**Proteome of cancer-associated fibroblasts isolated from mouse B16.F10 melanomas with intact Atg5 (rows 1–306 of 5512)**

Cancer-associated fibroblasts were magnetically isolated from day-15 B16.F10 melanomas grown in mice whose fibroblasts keep a functional Atg5 gene. Atg5 is essential for autophagosome formation. These cells serve as the autophagy-competent reference for fibroblasts in which Atg5 is deleted in α-smooth-muscle-actin-expressing cells. Such fibroblasts are a major non-immune cell type in tumour stroma and can present antigen to regulatory T cells.

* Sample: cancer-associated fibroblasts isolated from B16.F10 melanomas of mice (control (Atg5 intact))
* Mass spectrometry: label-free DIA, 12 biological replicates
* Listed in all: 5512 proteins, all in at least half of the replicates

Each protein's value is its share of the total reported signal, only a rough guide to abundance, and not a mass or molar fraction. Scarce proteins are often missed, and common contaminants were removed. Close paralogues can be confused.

Symbol	Abundance (%)
Gapdh	10
H2ac7/H2ac15/H2ac12/…	2.2
H4c1	2.1
Pkm	1.9
Eef1a1	1.7
H2bc14/H2bc4/H2bc18/…	1.7
Actb/Actg1	1.6
Pgk1	1.3
H3-3a/H3-5/H3c1/…	1.3
Tpi1	1.2
Vim	1
Hspa1a/Hspa8/Hspa2/…	1
Hspa8	0.85
Lgals1	0.82
Hsp90b1	0.82
Eno1	0.78
Hspa5	0.76
Aldoa	0.73
Ppia	0.72
Prdx1	0.65
Acta2/Actg2/Actb/…	0.5
Arhgdia	0.41
Rpl18	0.4
Ubb/Uba52/Rps27a/…	0.4
Ran	0.39
Ldhc/Ldha/Ldhb	0.37
Pgd	0.37
Ldha	0.37
Hnrnpa3	0.36
Hspd1	0.36
Calr	0.36
Mdh2	0.35
Pdia3	0.33
H1-1/H1-2/H1-4/…	0.32
Hsp90aa1	0.31
Eef2	0.31
Rpl8	0.31
Hspa9	0.3
Hsp90ab1	0.3
Ncl	0.29
Pgam1	0.29
Hnrnpk	0.28
Hnrnpa2b1	0.28
Ywhaz	0.27
Rpl22	0.27
Gpnmb	0.26
Rpl7	0.25
Cfl1	0.25
Rps14	0.25
Rps7	0.25
Rps8	0.24
Mdh1	0.24
Rpl35	0.24
Fabp5	0.24
Nedd4	0.23
Aldh1l2	0.23
Hnrnpu	0.22
Hnrnpa1	0.22
Slc25a31/Slc25a4/Slc25a5	0.21
Slc25a3	0.21
Smc1a	0.21
Rpl4	0.2
Rps25	0.2
Nme2	0.2
Hspe1	0.2
Rps21	0.19
Rab7a	0.19
Rps5	0.19
Pcbp1	0.18
H1-4	0.18
Rpl13a	0.17
Pmel	0.17
Rps3	0.17
Hmgb1	0.17
Npm1	0.17
Gstp1	0.16
Rps18	0.16
Pfn1	0.16
Fkbp4	0.16
Atp5f1a	0.16
Vdac1	0.16
Pklr/Pkm	0.16
Rps23	0.16
Phb2	0.16
Gpi	0.15
Rpl15	0.15
Eef1g	0.15
Nme1	0.15
Rps15a	0.15
Rpl34	0.15
Rpl31	0.15
P4hb	0.15
Tuba1c/Tuba8/Tuba3a/…	0.14
Rpl13	0.14
Rack1	0.14
Pdia4	0.14
Rps11	0.14
Rpl7a	0.14
Shmt2	0.14
Abcb6	0.14
Phgdh	0.14
Got1	0.14
Tubb5	0.14
Rpl28	0.14
Eprs1	0.14
Ldhb	0.13
Rps13	0.13
Rpl18a	0.12
Ckb	0.12
Tkt	0.12
Atp5po	0.12
H1-2	0.12
Rps4x	0.12
Naca	0.12
Slc25a5	0.12
Rps16	0.12
Rpl30	0.12
Rps9	0.11
Rpl23	0.11
Rps26	0.11
Tuba1b/Tuba4a	0.11
Rpl5	0.11
Got2	0.11
Cycs	0.11
Ptbp1	0.11
Cad	0.11
Pebp1	0.11
Rpl32	0.11
Oxct1	0.11
Rps27a	0.11
Aars1	0.11
Rps6	0.11
Rps2	0.11
Pdia6	0.1
Srsf3	0.1
Rpl21	0.1
Septin1	0.1
Rpl12	0.1
H1-0	0.1
Rpl17	0.1
Serpinh1	0.1
Rpl14	0.1
Rpl36a	0.1
Arhgef12	0.099
Ybx1	0.098
Rps28	0.098
Sod1	0.098
Nars1	0.097
Rpl6	0.097
Iap	0.097
Oat	0.096
Cs	0.095
Vcp	0.095
Immt	0.094
Prdx6	0.091
Rhoa	0.091
Snd1	0.09
Rps19	0.09
Eif4a1	0.09
Cltc	0.088
Set	0.087
Ywhag	0.087
Serbp1	0.087
Tubb4b	0.085
Fkbp1a	0.085
Canx	0.084
Rpl36	0.084
ENSEMBL:ENSBTAP00000024146	0.083
Rpl3	0.083
Atp5f1c	0.083
Srsf7	0.082
Ltf	0.082
Vat1	0.081
Rpl26	0.079
Rps17	0.079
Rpl24	0.079
Hnrnpab	0.079
Aldh2	0.077
Hyou1	0.076
Ybx2/Ybx1/Ybx3	0.076
Eif5a2/Eif5a	0.076
Fus	0.075
ENSEMBL:ENSBTAP00000024466	0.075
Esd	0.073
Rpl10/Rpl10l	0.073
Rps15	0.073
Rpl10a	0.073
Uba1	0.073
Sars1	0.072
Slc7a5	0.071
Aldh1l1	0.071
Acat1	0.071
Aco2	0.07
Arhgdib	0.069
Atp6v1a	0.068
Rpsa	0.068
Anxa2	0.068
Gmppa	0.068
Gars1	0.068
Pa2g4	0.067
Srsf1	0.066
Myh9	0.066
Ywhae	0.066
Snrpn/Snrpb	0.066
Rpl38	0.066
Ddx3x	0.066
Gsn	0.065
Rpl27	0.065
Atp6v1b2	0.065
Rpn1	0.064
Hnrnpf	0.064
Gdi2	0.064
Tmpo	0.064
Snrpd2	0.063
Ywhab	0.063
Sqstm1	0.063
Tf	0.063
Akr1b1	0.063
Dync1h1	0.062
G6pdx	0.062
Hmgb2	0.062
Atp6v0c	0.062
Hnrnpl	0.061
Atp5f1b	0.061
Prph/Vim	0.061
Pabpc1l/Pabpc1	0.061
Psat1	0.059
Fasn	0.059
Cct4	0.059
Eef1d	0.059
Idh2	0.059
Tars3/Tars1	0.059
Txn	0.058
Cbx3	0.058
Msn	0.058
Pgm1	0.058
Mknk1	0.057
Rps3a	0.057
Prpf19	0.057
Actl6a	0.057
Cap1	0.057
Ctsd	0.057
Hadha	0.057
Agfg1	0.057
Lmna	0.057
Ddx39b	0.057
Hspa4	0.056
Cct2	0.056
Cdc42	0.056
Cct8	0.055
Ppib	0.055
Dpysl2	0.055
Cct7	0.055
Lta4h	0.055
Gyg1	0.055
Psma7	0.054
Rpl11	0.054
Ugp2	0.054
Prdx2	0.054
Sec61b	0.054
Rida	0.054
Rplp0	0.054
Psma1	0.054
Rpl37a	0.053
Smap1	0.053
Flna	0.053
Dars1	0.052
Cat	0.052
Ssb	0.051
Slc25a4	0.051
Stoml2	0.051
Dhx15	0.051
Lonp1	0.05
Cacybp	0.05
Cox6c	0.05
Tcp1	0.05
Rpl19	0.049
Spart	0.049
Wdr1	0.049
Etfb	0.048
Plin3	0.048
Hnrnpc	0.048
Hnrnph1	0.048
Park7	0.048
Tyrp1	0.047
Gsto1	0.047
Atp1a1	0.047
Hk2	0.047
Hsph1	0.047
Cyb5r3	0.047
Actn4	0.047
Rplp2	0.047
Anxa1	0.047
Exosc6	0.047
Dhx9	0.047
Mtap	0.047
Rpl9	0.046
Ywhaq	0.046
Psmb5	0.046
Lamp1	0.046
Cct3	0.046
Ddt	0.046
H2az2/H2az1	0.046
Snca	0.046
Ptges3	0.045
Eif2s1	0.045

Glycolytic enzymes rank near the top, among them Gapdh, Pkm, Pgk1, Tpi1, Eno1, Aldoa and Ldha, together with vimentin and galectin-1, which are typical of mesenchymal cells. Gpnmb is also highly expressed by melanoma cells and macrophages, so part of its signal may come from cells carried over in the isolation.